== Os03g0391400, phospholipase D, Oryza sativa [Q0DRE3] ==

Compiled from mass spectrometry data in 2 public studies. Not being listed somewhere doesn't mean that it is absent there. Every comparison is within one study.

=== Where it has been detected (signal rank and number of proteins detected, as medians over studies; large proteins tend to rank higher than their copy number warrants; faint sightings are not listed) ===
• shoot	#2800 of 4300 (1 study)
• shoot (Oryza sativa with Rhizoctonia solani)	#2800 of 4300 (1 study)
• leaf	#3900 of 6200 (1 study)